## Tubulin beta chain (TUBB4A) in Sus scrofa [A0A8W4FKZ3]

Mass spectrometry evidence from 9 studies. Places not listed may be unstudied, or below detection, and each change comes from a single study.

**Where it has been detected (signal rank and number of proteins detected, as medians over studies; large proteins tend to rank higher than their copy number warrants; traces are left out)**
  cerebral cortex — no. 110 of 4600 (1 study)
  pancreas — no. 280 of 6900 (1 study)
  caudate nucleus — no. 340 of 5100 (1 study)
  IPEC-J2 cells (Sus scrofa with Salmonella enterica) — no. 390 of 2100 (1 study)
  pancreatic ductal organoids — no. 1900 of 8300 (1 study)
  airway leukocytes — no. 1500 of 2400 (1 study)
  lung — no. 2700 of 6100 (1 study)
  right atrium — no. 3100 of 5200 (1 study)
  granulosa cells — no. 2900 of 4300 (1 study)
  right ventricle — no. 3300 of 5000 (1 study)
  endometrium — no. 3300 of 5100 (1 study)
  left atrium — no. 3500 of 5200 (1 study)